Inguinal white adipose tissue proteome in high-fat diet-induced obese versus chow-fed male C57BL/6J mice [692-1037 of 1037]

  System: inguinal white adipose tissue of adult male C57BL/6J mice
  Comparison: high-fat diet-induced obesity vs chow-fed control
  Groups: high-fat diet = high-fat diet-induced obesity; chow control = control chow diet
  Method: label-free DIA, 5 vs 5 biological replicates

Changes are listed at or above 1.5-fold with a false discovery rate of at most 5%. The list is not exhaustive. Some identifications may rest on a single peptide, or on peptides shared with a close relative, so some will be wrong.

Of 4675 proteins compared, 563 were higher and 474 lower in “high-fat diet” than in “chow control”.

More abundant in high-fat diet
Symbol	Factor
Impact	1.9-fold
Limd1	1.9-fold
Ech1	1.9-fold
Polr2j	1.9-fold
Atpaf2	1.9-fold
Grwd1	1.9-fold
Cd99	1.9-fold
Pdlim1	1.9-fold
App	1.9-fold
Mia2	1.9-fold
Rad23a	1.9-fold
Ppp2cb/Ppp2ca	1.9-fold
Ppic	1.9-fold
Lrrfip1	1.9-fold
Rnf114	1.9-fold
Itga7	1.9-fold
Nedd8	1.9-fold
Trarg1	1.9-fold
Masp2	1.9-fold
Dmd	1.9-fold
Eif3j1/Eif3j2	1.9-fold
Fads3	1.9-fold
P3h1	1.8-fold
Gpc4	1.8-fold
Hras	1.8-fold
Rab3c	1.8-fold
Mink1	1.8-fold
Ppp3r1	1.8-fold
Bag1	1.8-fold
Prdx2	1.8-fold
Adgre5	1.8-fold
Myl6	1.8-fold
Erlec1	1.8-fold
P4hb	1.8-fold
Chchd4	1.8-fold
Skt	1.8-fold
Tpi1	1.8-fold
Slc22a3	1.8-fold
Aoc3	1.8-fold
Gde1	1.8-fold
Serpina3m	1.8-fold
Ndufs6	1.8-fold
Armc6	1.8-fold
Spta1	1.8-fold
Tmem106b	1.8-fold
Ptges3	1.8-fold
Eng	1.8-fold
Eif2b1	1.8-fold
Lgals3bp	1.8-fold
Ca5b	1.8-fold
Rtn4	1.8-fold
Ftl1	1.8-fold
Mme	1.8-fold
Tubb2a	1.8-fold
Nutf2	1.8-fold
Dst	1.8-fold
Ywhab	1.8-fold
Eea1	1.8-fold
Golga5	1.8-fold
Eepd1	1.8-fold
Pdxk	1.8-fold
Faim	1.8-fold
Prph	1.8-fold
Flot1	1.8-fold
Acaa1b	1.8-fold
Ntaq1	1.8-fold
Fkbp1a	1.8-fold
P06330	1.8-fold
Triobp	1.8-fold
Igf2r	1.8-fold
Map6	1.8-fold
Mia3	1.8-fold
Mmrn2	1.8-fold
Gsr	1.8-fold
Cstf2	1.8-fold
Nid1	1.8-fold
Lsm14a	1.8-fold
Mcee	1.8-fold
Rab10	1.8-fold
Bicd2	1.8-fold
Txn	1.8-fold
Brat1	1.8-fold
Snap25	1.8-fold
Fgf1	1.8-fold
Nnmt	1.8-fold
Phpt1	1.8-fold
Epb41l2	1.8-fold
Serinc1	1.7-fold
Psap	1.7-fold
Pwp2	1.7-fold
Ptprm	1.7-fold
Phlda3	1.7-fold
Inf2	1.7-fold
Rabggta	1.7-fold
Brcc3dc	1.7-fold
Wasl	1.7-fold
Prx	1.7-fold
Myadm	1.7-fold
Gpihbp1	1.7-fold
Dctpp1	1.7-fold
Septin10	1.7-fold
Rimoc1	1.7-fold
Pex5	1.7-fold
Commd3	1.7-fold
Clip2	1.7-fold
Sgcb	1.7-fold
Sec13	1.7-fold
Galc	1.7-fold
Creld1	1.7-fold
Map3k20	1.7-fold
Pde3b	1.7-fold
Pdcl	1.7-fold
Idi1	1.7-fold
Pepd	1.7-fold
Icam2	1.7-fold
Rab30	1.7-fold
Mprip	1.7-fold
Pltp	1.7-fold
Parva	1.7-fold
Fyco1	1.7-fold
Lama4	1.7-fold
Rab1b	1.7-fold
Cd36	1.7-fold
Sparcl1	1.7-fold
Zeb2	1.7-fold
Ahctf1	1.7-fold
Cux1	1.7-fold
Casp7	1.7-fold
Cog4	1.7-fold
Jup	1.7-fold
Vkorc1l1	1.7-fold
Fcn1	1.7-fold
Scamp3	1.7-fold
Ciao2a	1.7-fold
Fdx1	1.7-fold
Afg1l	1.7-fold
Slc2a13	1.7-fold
Cd300lg	1.7-fold
Myl4	1.7-fold
Tollip	1.7-fold
Fth1	1.7-fold
Nptn	1.7-fold
Ushbp1	1.7-fold
Apoc3	1.7-fold
Gnai1	1.6-fold
Rras	1.6-fold
Ncstn	1.6-fold
Ddt	1.6-fold
Ciao1	1.6-fold
Paip1	1.6-fold
Rab18	1.6-fold
Sptbn1	1.6-fold
Rbm4/Rbm4b	1.6-fold
Pmpcb	1.6-fold
Mapre2	1.6-fold
Atp6v1f	1.6-fold
Atp6v0a1	1.6-fold
Itga1	1.6-fold
Epn2	1.6-fold
Pde2a	1.6-fold
Hspa2	1.6-fold
Bod1l	1.6-fold
Trim16	1.6-fold
Ambp	1.6-fold
Cr1l	1.6-fold
Hnmt	1.6-fold
Sptb	1.6-fold
Septin8	1.6-fold
Prkar2b	1.6-fold
Igfals	1.6-fold
Relch	1.6-fold
Serinc3	1.6-fold
Cnot7	1.6-fold
Minpp1	1.6-fold
Ifngr1	1.6-fold
Gpat3	1.6-fold
Sel1l	1.6-fold
Lamb1	1.6-fold
Cacna1s	1.6-fold
Itih5	1.6-fold
Tspan31	1.6-fold
Fry	1.6-fold
Nrdc	1.6-fold
Cfi	1.6-fold
Pfkfb2	1.6-fold
Fam234a	1.6-fold
Eps15l1	1.6-fold
Aldh1a7	1.6-fold
Bgn	1.6-fold
Abat	1.6-fold
Pcyox1	1.6-fold
Btnl9	1.6-fold
Rras2	1.6-fold
Acbd5	1.6-fold
Cspg4	1.6-fold
Rabac1	1.6-fold
Ipo7	1.6-fold
Fhod1	1.6-fold
Nudt22	1.6-fold
Tjp1	1.6-fold
Cops6	1.5-fold
Uchl3	1.5-fold
Ube2z	1.5-fold
Itgb5	1.5-fold
Acad9	1.5-fold
Itga6	1.5-fold
Qsox1	1.5-fold
Atl2	1.5-fold
Rab22a	1.5-fold
Pdxdc1	1.5-fold
Eif4g3	1.5-fold
Plin4	1.5-fold
Serpina10	1.5-fold
Metap1	1.5-fold
Rab3d	1.5-fold
Cpn2	1.5-fold
Pon2	1.5-fold
Cnst	1.5-fold
Eml2	1.5-fold
Aspa	1.5-fold
Uqcrc1	1.5-fold
Nucb2	1.5-fold
Gys2	1.5-fold
Rfk	1.5-fold
Macf1	1.5-fold
D3Ertd751e	1.5-fold
Smad4	1.5-fold

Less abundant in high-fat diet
Gene	Factor
Psmd5	1.7-fold
Flii	1.7-fold
Ppa1	1.7-fold
Eftud2	1.7-fold
Decr1	1.7-fold
Sap18	1.7-fold
Sin3a	1.7-fold
Ints1	1.7-fold
Cul4b	1.7-fold
Msn	1.7-fold
Cct4	1.7-fold
Wdr5	1.7-fold
Ruvbl2	1.7-fold
Ddx17	1.7-fold
Hsd17b8	1.7-fold
Ifi204	1.7-fold
Ndufa7	1.7-fold
Rtn4ip1	1.7-fold
Iars1	1.7-fold
Hadha	1.7-fold
Serhl	1.7-fold
Actr3	1.7-fold
Cnn2	1.7-fold
Nadk2	1.7-fold
Rpl18	1.7-fold
Elmo1	1.7-fold
Cbr1	1.7-fold
Ugt1a7	1.7-fold
Pck2	1.7-fold
Nubpl	1.7-fold
Inhca	1.7-fold
Mat2a	1.7-fold
Lpcat1	1.7-fold
Cutc	1.7-fold
Dctn4	1.7-fold
Farsb	1.7-fold
Plbd1	1.7-fold
Ptbp1	1.7-fold
Acadsb	1.7-fold
Ddx5	1.7-fold
Apob	1.7-fold
Smap2	1.7-fold
Pygl	1.6-fold
Alox15	1.6-fold
Atp13a1	1.6-fold
Mccc2	1.6-fold
Mrps30	1.6-fold
Acsf3	1.6-fold
Abcb7	1.6-fold
Trp53i11	1.6-fold
Pafah1b3	1.6-fold
Acp5	1.6-fold
Pc	1.6-fold
Hnrnpul2	1.6-fold
Hpf1	1.6-fold
Impdh2	1.6-fold
Srpx	1.6-fold
Mcmbp	1.6-fold
Cct6a	1.6-fold
Myof	1.6-fold
Mfsd10	1.6-fold
Trappc1	1.6-fold
Cd4	1.6-fold
Matr3	1.6-fold
Nup133	1.6-fold
Pnn	1.6-fold
Acap2	1.6-fold
Ociad1	1.6-fold
Bank1	1.6-fold
Hnrnpm	1.6-fold
Psmb4	1.6-fold
Pnkp	1.6-fold
Coro1a	1.6-fold
Ube2e1/Ube2e3/Ube2e2	1.6-fold
Atp5me	1.6-fold
Chmp4b	1.6-fold
Psmg1	1.6-fold
Stxbp1	1.6-fold
Evl	1.6-fold
Arl6ip6	1.6-fold
Tbca	1.6-fold
Prpsap2	1.6-fold
Sae1	1.6-fold
Acat2	1.6-fold
Grb2	1.6-fold
Suclg2	1.6-fold
Gimap4	1.6-fold
Gmppa	1.6-fold
Taok3	1.6-fold
Srsf6	1.6-fold
Rdx	1.6-fold
Pdha1	1.6-fold
Ruvbl1	1.6-fold
Hsd11b1	1.6-fold
Thoc6	1.6-fold
Yars1	1.5-fold
Hk3	1.5-fold
Aarsd1	1.5-fold
Eif3a	1.5-fold
Kbtbd11	1.5-fold
Pld4	1.5-fold
Lyn	1.5-fold
Phb1	1.5-fold
Echdc1	1.5-fold
Isg15	1.5-fold
Gba1	1.5-fold
Arpc1b	1.5-fold
Mthfd1	1.5-fold
Pdia4	1.5-fold
Snu13	1.5-fold
Pdpr	1.5-fold
Gbp7	1.5-fold
Ogt	1.5-fold
Rab8b	1.5-fold
Ppp1cc	1.5-fold
Fn3krp	1.5-fold
Sfxn3	1.5-fold
Iqgap2	1.5-fold
Sephs2	1.5-fold